## Small molecules in pH 12 ethyl acetate extracts of control Escherichia coli BAP cultures in LB broth (positive-ion LC-MS)

An engineered Escherichia coli BAP strain used for polyketide expression, here without the apratoxin genes, was grown in LB broth at 30 °C for 24 hours. The whole culture was brought to pH 12 and extracted with ethyl acetate, and the dried extract was analysed by reversed-phase LC-MS in positive ion mode. At this high pH, acids are charged and partition poorly into ethyl acetate, while basic compounds extract more readily.

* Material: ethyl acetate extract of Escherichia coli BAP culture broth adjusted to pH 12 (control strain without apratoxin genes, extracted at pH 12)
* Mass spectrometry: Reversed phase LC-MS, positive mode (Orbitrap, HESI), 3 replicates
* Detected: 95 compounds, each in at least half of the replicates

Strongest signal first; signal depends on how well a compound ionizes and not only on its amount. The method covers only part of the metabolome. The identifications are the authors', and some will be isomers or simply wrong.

1. Phenylalanine
2. Isoleucine
3. Valine or 5-Aminopentanoic acid or Norvaline
4. Pyroglutamic acid
5. Betaine
6. Methionine
7. Choline
8. Adenine
9. Tyrosine
10. Thymine
11. 2-Aminophenol
12. Uracil
13. Methyl indole-3-acetate
14. Methionine sulfoxide
15. Indole-3-acetic acid
16. 2-Aminoadipic acid or N-Methylglutamic acid
17. Hypoxanthine
18. Picolinic acid
19. Pipecolic acid
20. N-Acetylleucine
21. LPE 18:1
22. Histidine
23. Hexose
24. Tryptophan
25. Pantothenic acid
26. N-Acetylputrescine
27. Glutamic acid
28. N-alpha-Acetyllysine
29. Anthranilic acid
30. Glutamine
31. Guanine
32. 3'-CMP
33. Glycylleucine
34. Leucyl-Proline
35. Glutaric acid
36. N-Acetylneuraminic acid
37. Acetylcarnitine
38. CAR 3:0
39. Phosphate
40. 4-Guanidinobutanoic acid
41. 5'-Deoxyadenosine
42. Dihydrouracil
43. AMP
44. Tyramine
45. Imidazoleacetic acid
46. Alanine or Sarcosine
47. N-Acetylserine
48. Threonine or Homoserine
49. Trigonelline
50. Phenethylamine
51. Isocytosine
52. Pentitol
53. 3-Hydroxy-3-methylglutaric acid
54. Homocystine
55. GABA
56. Dimethylbenzimidazole
57. Carnitine
58. 3-Methyl-2-oxindole
59. Cytidine
60. 5-Methylcytosine
61. N-Acetylglutamic acid
62. Aspartic acid
63. Pentose
64. Anthranilic acid or 4-Aminobenzoic acid
65. Arginine
66. Phosphocholine
67. Cytosine
68. Homocysteine
69. Hexose disaccharide
70. Glutathione disulfide
71. 3-Methoxytyramine
72. UMP
73. Hydroxyproline
74. Pyridoxal
75. Creatinine
76. Sulcatol
77. Kynurenic acid
78. trans-Cinnamic acid
79. 6-Deoxyhexose
80. Asparagine
81. Hippuric acid
82. Resorcinol monoacetate
83. Stachydrine
84. 3-Ureidopropionic acid
85. 2-Phosphoglyceric acid
86. N-Acetylaspartic acid
87. Glycine
88. Kynurenine
89. Dihydroxyquinoline
90. Uridine
91. 1,2-Benzisothiazolin-3-one
92. Creatine
93. CAR 4:0;OH
94. Homocysteine thiolactone
95. 2,4-Dihydroxypteridine  found in 2 of 3

Phenylalanine, isoleucine, valine, pyroglutamic acid and betaine lead the list, followed by methionine and choline. These are typical constituents of the tryptone and yeast extract in LB, so the extract reflects the spent medium as much as the bacteria.